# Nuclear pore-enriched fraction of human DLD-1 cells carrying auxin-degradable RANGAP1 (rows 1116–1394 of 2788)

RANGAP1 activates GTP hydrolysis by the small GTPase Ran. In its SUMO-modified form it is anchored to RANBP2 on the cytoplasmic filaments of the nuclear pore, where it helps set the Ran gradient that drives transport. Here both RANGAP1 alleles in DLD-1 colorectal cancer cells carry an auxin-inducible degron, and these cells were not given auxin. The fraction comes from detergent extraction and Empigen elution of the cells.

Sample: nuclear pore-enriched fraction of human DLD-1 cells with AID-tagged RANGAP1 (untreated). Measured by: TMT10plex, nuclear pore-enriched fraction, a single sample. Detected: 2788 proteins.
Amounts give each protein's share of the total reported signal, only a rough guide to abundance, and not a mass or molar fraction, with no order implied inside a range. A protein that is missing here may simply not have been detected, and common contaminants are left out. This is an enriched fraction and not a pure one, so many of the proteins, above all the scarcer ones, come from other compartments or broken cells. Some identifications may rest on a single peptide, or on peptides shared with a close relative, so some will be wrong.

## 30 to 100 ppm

| Gene | Name |
| --- | --- |
| ABCC1 | Multidrug resistance-associated protein 1 |
| ABCD3 | ATP-binding cassette sub-family D member 3 |
| ABCF2 | ATP-binding cassette sub-family F member 2 |
| ABRAXAS1 | BRCA1-A complex subunit Abraxas 1 |
| ACOT13 | Acyl-coenzyme A thioesterase 13 |
| ACTBL2 | Beta-actin-like protein 2 |
| ACTR1A | Alpha-centractin |
| ACTR6 | Actin-related protein 6 |
| AGRN | Agrin |
| ALKBH5 | RNA demethylase ALKBH5 |
| ANLN | Anillin |
| AP3M1 | AP-3 complex subunit mu-1 |
| ARID4A | AT-rich interactive domain-containing protein 4A |
| ARID4B | AT-rich interactive domain-containing protein 4B |
| ATF7IP | Activating transcription factor 7-interacting protein 1 |
| ATP5F1B | ATP synthase F(1) complex subunit beta, mitochondrial |
| ATP6V1A | V-type proton ATPase catalytic subunit A |
| AVEN | Cell death regulator Aven |
| BABAM1 | BRISC and BRCA1-A complex member 1 |
| BAZ2A | Bromodomain adjacent to zinc finger domain protein 2A |
| BAZ2B | Bromodomain adjacent to zinc finger domain protein 2B |
| BCOR | BCL-6 corepressor |
| BRCA1 | Breast cancer type 1 susceptibility protein |
| BRMS1L | Breast cancer metastasis-suppressor 1-like protein |
| BTAF1 | TATA-binding protein-associated factor 172 |
| BUD13 | BUD13 homolog |
| CACTIN | Splicing factor Cactin |
| CAD | Multifunctional protein CAD |
| CALCOCO2 | Calcium-binding and coiled-coil domain-containing protein 2 |
| CALR | Calreticulin |
| CASK | Peripheral plasma membrane protein CASK |
| CAVIN1 | Caveolae-associated protein 1 |
| CBLL1 | E3 ubiquitin-protein ligase Hakai |
| CC2D1A | Coiled-coil and C2 domain-containing protein 1A |
| CCNT1 | Cyclin-T1 |
| CCT3 | T-complex protein 1 subunit gamma |
| CCT8 | T-complex protein 1 subunit theta |
| CDC20 | Cell division cycle protein 20 homolog |
| CDC42BPG | Serine/threonine-protein kinase MRCK gamma |
| CDCA8 | Borealin |
| CDK13 | Cyclin-dependent kinase 13 |
| CDK9 | Cyclin-dependent kinase 9 |
| CENPI | Centromere protein I |
| CENPT | Centromere protein T |
| CENPU | Centromere protein U |
| CEP120 | Centrosomal protein of 120 kDa |
| CEP135 | Centrosomal protein of 135 kDa |
| CEP350 | Centrosome-associated protein 350 |
| CEP68 | Centrosomal protein of 68 kDa |
| CHAF1B | Chromatin assembly factor 1 subunit B |
| CHCHD3 | MICOS complex subunit MIC19 |
| CHD7 | Chromodomain-helicase-DNA-binding protein 7 |
| CHD9 | Chromodomain-helicase-DNA-binding protein 9 |
| CHID1 | Chitinase domain-containing protein 1 |
| CLU | Clusterin |
| COBL | Protein cordon-bleu |
| CREB1 | Cyclic AMP-responsive element-binding protein 1 |
| CSTF2 | Cleavage stimulation factor subunit 2 |
| CUL1 | Cullin-1 |
| CUL3 | Cullin-3 |
| CUL4B | Cullin-4B |
| CUTC | Copper homeostasis protein cutC homolog |
| CXADR | Coxsackievirus and adenovirus receptor |
| DCTN2 | Dynactin subunit 2 |
| DDX41 | Probable ATP-dependent RNA helicase DDX41 |
| DECR1 | 2,4-dienoyl-CoA reductase [(3E)-enoyl-CoA-producing], mitochondrial |
| DHX16 | Pre-mRNA-splicing factor ATP-dependent RNA helicase DHX16 |
| DHX33 | ATP-dependent RNA helicase DHX33 |
| DHX36 | ATP-dependent DNA/RNA helicase DHX36 |
| DIS3 | Exosome complex exonuclease RRP44 |
| DLST | Dihydrolipoyllysine-residue succinyltransferase component of 2-oxoglutarate dehydrogenase complex, mitochondrial |
| DNAJC9 | DnaJ homolog subfamily C member 9 |
| DNTTIP1 | Deoxynucleotidyltransferase terminal-interacting protein 1 |
| DOCK8 | Dedicator of cytokinesis protein 8 |
| EIF3D | Eukaryotic translation initiation factor 3 subunit D |
| EIF3H | Eukaryotic translation initiation factor 3 subunit H |
| EIF3I | Eukaryotic translation initiation factor 3 subunit I |
| EIF4G1 | Eukaryotic translation initiation factor 4 gamma 1 |
| EPB41L1 | Band 4.1-like protein 1 |
| EPC2 | Enhancer of polycomb homolog 2 |
| EPCAM | Epithelial cell adhesion molecule |
| ERH | Enhancer of rudimentary homolog |
| EXOSC5 | Exosome complex component RRP46 |
| FAM76B | Protein FAM76B |
| FAM91A1 | Protein FAM91A1 |
| FAM98B | Protein FAM98B |
| FARP1 | FERM, ARHGEF and pleckstrin domain-containing protein 1 |
| FARSA | Phenylalanine--tRNA ligase alpha subunit |
| FBXO11 | F-box only protein 11 |
| FOCAD | Focadhesin |
| FXR2 | RNA-binding protein FXR2 |
| GANAB | Neutral alpha-glucosidase AB |
| GART | Trifunctional purine biosynthetic protein adenosine-3 |
| GLYR1 | Cytokine-like nuclear factor N-PAC |
| GTF2E2 | Transcription initiation factor IIE subunit beta |
| GTF2F2 | General transcription factor IIF subunit 2 |
| GTPBP4 | GTP-binding protein 4 |
| HDGF | Hepatoma-derived growth factor |
| HDGFL2 | Hepatoma-derived growth factor-related protein 2 |
| HDGFL3 | Hepatoma-derived growth factor-related protein 3 |
| HDLBP | Vigilin |
| HELLS | Lymphoid-specific helicase |
| HELZ2 | 3'-5' exoribonuclease HELZ2 |
| HNRNPH3 | Heterogeneous nuclear ribonucleoprotein H3 |
| HNRNPUL2 | Heterogeneous nuclear ribonucleoprotein U-like protein 2 |
| HPF1 | Histone PARylation factor 1 |
| HSPA4 | Heat shock 70 kDa protein 4 |
| HSPH1 | Heat shock protein 105 kDa |
| IBTK | Inhibitor of Bruton tyrosine kinase |
| ILKAP | Integrin-linked kinase-associated serine/threonine phosphatase 2C |
| ING3 | Inhibitor of growth protein 3 |
| INO80 | Chromatin-remodeling ATPase INO80 |
| IRS1 | Insulin receptor substrate 1 |
| ISOC1 | Isochorismatase domain-containing protein 1 |
| ISY1 | Pre-mRNA-splicing factor ISY1 homolog |
| ITGAV | Integrin alpha-V |
| ITSN2 | Intersectin-2 |
| JUNB | Transcription factor JunB |
| KANSL3 | KAT8 regulatory NSL complex subunit 3 |
| KIN | DNA/RNA-binding protein KIN17 |
| KMT2C | Histone-lysine N-methyltransferase 2C |
| KNOP1 | Lysine-rich nucleolar protein 1 |
| KPNA2 | Importin subunit alpha-1 |
| L3MBTL2 | Lethal(3)malignant brain tumor-like protein 2 |
| L3MBTL3 | Lethal(3)malignant brain tumor-like protein 3 |
| LAMA5 | Laminin subunit alpha-5 |
| LARS1 | Leucine--tRNA ligase, cytoplasmic |
| LIG1 | DNA ligase 1 |
| LIN7C | Protein lin-7 homolog C |
| LRCH4 | Leucine-rich repeat and calponin homology domain-containing protein 4 |
| LRIF1 | Ligand-dependent nuclear receptor-interacting factor 1 |
| MAGT1 | Dolichyl-diphosphooligosaccharide--protein glycosyltransferase subunit MAGT1 |
| MECR | Enoyl-[acyl-carrier-protein] reductase, mitochondrial |
| MED20 | Mediator of RNA polymerase II transcription subunit 20 |
| MED25 | Mediator of RNA polymerase II transcription subunit 25 |
| MINK1 | Misshapen-like kinase 1 |
| MLLT1 | Protein ENL |
| MORF4L2 | Mortality factor 4-like protein 2 |
| MPG | DNA-3-methyladenine glycosylase |
| MSH3 | DNA mismatch repair protein Msh3 |
| MYADM | Myeloid-associated differentiation marker |
| NDUFV1 | NADH dehydrogenase [ubiquinone] flavoprotein 1, mitochondrial |
| NFX1 | Transcriptional repressor NF-X1 |
| NHERF2 | Na(+)/H(+) exchange regulatory cofactor NHE-RF2 |
| NHSL3 | NHS-like protein 3 |
| NIFK | MKI67 FHA domain-interacting nucleolar phosphoprotein |
| NKTR | NK-tumor recognition protein |
| NOL7 | U3 small nucleolar RNA-associated protein NOL7 |
| NOP14 | Nucleolar protein 14 |
| NOS1AP | Carboxyl-terminal PDZ ligand of neuronal nitric oxide synthase protein |
| NOSIP | Nitric oxide synthase-interacting protein |
| NRF1 | Nuclear respiratory factor 1 |
| NUDT21 | Cleavage and polyadenylation specificity factor subunit 5 |
| NUMB | Protein numb homolog |
| NUP42 | Nucleoporin NUP42 |
| NUP85 | Nuclear pore complex protein Nup85 |
| OLA1 | Obg-like ATPase 1 |
| OTUD4 | OTU domain-containing protein 4 |
| PAK4 | Serine/threonine-protein kinase PAK 4 |
| PALS1 | Protein PALS1 |
| PATZ1 | POZ-, AT hook-, and zinc finger-containing protein 1 |
| PAWR | PRKC apoptosis WT1 regulator protein |
| PAXIP1 | PAX-interacting protein 1 |
| PCBP2 | Poly(rC)-binding protein 2 |
| PCGF2 | Polycomb group RING finger protein 2 |
| PCM1 | Pericentriolar material 1 protein |
| PDIA5 | Protein disulfide-isomerase A5 |
| PDLIM1 | PDZ and LIM domain protein 1 |
| PGAM5 | Serine/threonine-protein phosphatase PGAM5, mitochondrial |
| PGK1 | Phosphoglycerate kinase 1 |
| PHF10 | PHD finger protein 10 |
| PHF20L1 | PHD finger protein 20-like protein 1 |
| PHRF1 | PHD and RING finger domain-containing protein 1 |
| PLOD1 | Procollagen-lysine,2-oxoglutarate 5-dioxygenase 1 |
| PNO1 | RNA-binding protein PNO1 |
| POLDIP3 | Polymerase delta-interacting protein 3 |
| POLR1E | DNA-directed RNA polymerase I subunit RPA49 |
| POLR1F | DNA-directed RNA polymerase I subunit RPA43 |
| PPFIBP1 | Liprin-beta-1 |
| PPIE | Peptidyl-prolyl cis-trans isomerase E |
| PPP1CB | Serine/threonine-protein phosphatase PP1-beta catalytic subunit |
| PPP1R21 | Protein phosphatase 1 regulatory subunit 21 |
| PQBP1 | Polyglutamine-binding protein 1 |
| PRC1 | Protein regulator of cytokinesis 1 |
| PRPF31 | U4/U6 small nuclear ribonucleoprotein Prp31 |
| PRPF38A | Pre-mRNA-splicing factor 38A |
| PTBP3 | Polypyrimidine tract-binding protein 3 |
| PTPN6 | Tyrosine-protein phosphatase non-receptor type 6 |
| PYM1 | Partner of Y14 and mago |
| RALGAPA1 | Ral GTPase-activating protein subunit alpha-1 |
| RALGAPB | Ral GTPase-activating protein subunit beta |
| RBM10 | RNA-binding protein 10 |
| RCOR3 | REST corepressor 3 |
| RPL14 | Large ribosomal subunit protein eL14 |
| RPL18 | Large ribosomal subunit protein eL18 |
| RPL31 | Large ribosomal subunit protein eL31 |
| RPL7 | Large ribosomal subunit protein uL30 |
| RPLP0 | Large ribosomal subunit protein uL10 |
| RPN2 | Dolichyl-diphosphooligosaccharide--protein glycosyltransferase subunit 2 |
| RPS10 | Small ribosomal subunit protein eS10 |
| RPS15 | Small ribosomal subunit protein uS19 |
| RPS18 | Small ribosomal subunit protein uS13 |
| RPS5 | Small ribosomal subunit protein uS7 |
| RSRC1 | Serine/Arginine-related protein 53 |
| S100A10 | Protein S100-A10 |
| SAMM50 | Sorting and assembly machinery component 50 homolog |
| SBF1 | Myotubularin-related protein 5 |
| SCAF4 | SR-related and CTD-associated factor 4 |
| SCEL | Sciellin |
| SDCBP | Syntenin-1 |
| SEC23B | Protein transport protein Sec23B |
| SEC24C | Protein transport protein Sec24C |
| SELENOH | Selenoprotein H |
| SEMA3B | Semaphorin-3B |
| SF3A2 | Splicing factor 3A subunit 2 |
| SFSWAP | Splicing factor, suppressor of white-apricot homolog |
| SH3BP4 | SH3 domain-binding protein 4 |
| SHMT2 | Serine hydroxymethyltransferase, mitochondrial |
| SHROOM2 | Protein Shroom2 |
| SIN3B | Paired amphipathic helix protein Sin3b |
| SIRT6 | NAD-dependent protein deacylase sirtuin-6 |
| SLAIN2 | SLAIN motif-containing protein 2 |
| SLC25A3 | Solute carrier family 25 member 3 |
| SLC2A1 | Solute carrier family 2, facilitated glucose transporter member 1 |
| SLC3A2 | Amino acid transporter heavy chain SLC3A2 |
| SLU7 | Pre-mRNA-splicing factor SLU7 |
| SMARCAL1 | SWI/SNF-related matrix-associated actin-dependent regulator of chromatin subfamily A-like protein 1 |
| SMARCB1 | SWI/SNF-related matrix-associated actin-dependent regulator of chromatin subfamily B member 1 |
| SNRPB | Small nuclear ribonucleoprotein-associated proteins B and B' |
| SNRPD2 | Small nuclear ribonucleoprotein Sm D2 |
| SPATS2 | Spermatogenesis-associated serine-rich protein 2 |
| SPICE1 | Spindle and centriole-associated protein 1 |
| SPOUT1 | 28S rRNA (uridine-N(3))-methyltransferase |
| SPTBN2 | Spectrin beta chain, non-erythrocytic 2 |
| SRGAP1 | SLIT-ROBO Rho GTPase-activating protein 1 |
| SRP14 | Signal recognition particle 14 kDa protein |
| SRP72 | Signal recognition particle subunit SRP72 |
| SRSF5 | Serine/arginine-rich splicing factor 5 |
| SSB | Lupus La protein |
| STEEP1 | STING ER exit protein |
| STIP1 | Stress-induced-phosphoprotein 1 |
| STK3 | Serine/threonine-protein kinase 3 |
| SYNJ2 | Synaptojanin-2 |
| TAF10 | Transcription initiation factor TFIID subunit 10 |
| TAF9B | Transcription initiation factor TFIID subunit 9B |
| TAX1BP1 | Tax1-binding protein 1 |
| TBC1D10B | TBC1 domain family member 10B |
| TFRC | Transferrin receptor protein 1 |
| TGFB2 | Transforming growth factor beta-2 proprotein |
| TLN1 | Talin-1 |
| TOP3B | DNA topoisomerase 3-beta-1 |
| TOR1AIP1 | Torsin-1A-interacting protein 1 |
| TP53 | Cellular tumor antigen p53 |
| TPP2 | Tripeptidyl-peptidase 2 |
| TRAF4 | TNF receptor-associated factor 4 |
| TRIM3 | Tripartite motif-containing protein 3 |
| TRMT61A | tRNA (adenine(58)-N(1))-methyltransferase catalytic subunit TRMT61A |
| TUFM | Elongation factor Tu, mitochondrial |
| TWF1 | Twinfilin-1 |
| UBAP2 | Ubiquitin-associated protein 2 |
| UPF1 | Regulator of nonsense transcripts 1 |
| UPF3B | Regulator of nonsense transcripts 3B |
| URB1 | Nucleolar pre-ribosomal-associated protein 1 |
| UTRN | Utrophin |
| WASF2 | Actin-binding protein WASF2 |
| WASL | Actin nucleation-promoting factor WASL |
| WDR6 | tRNA (34-2'-O)-methyltransferase regulator WDR6 |
| WDR74 | WD repeat-containing protein 74 |
| WIPF2 | WAS/WASL-interacting protein family member 2 |
| WRAP53 | Telomerase Cajal body protein 1 |
| WWP2 | NEDD4-like E3 ubiquitin-protein ligase WWP2 |
| YEATS4 | YEATS domain-containing protein 4 |
| YTHDC1 | YTH domain-containing protein 1 |
| ZBTB7B | Zinc finger and BTB domain-containing protein 7B |
| ZDHHC5 | Palmitoyltransferase ZDHHC5 |
| ZFC3H1 | Zinc finger C3H1 domain-containing protein |
| ZHX2 | Zinc fingers and homeoboxes protein 2 |
| ZNF217 | Zinc finger protein 217 |
| ZNF451 | E3 SUMO-protein ligase ZNF451 |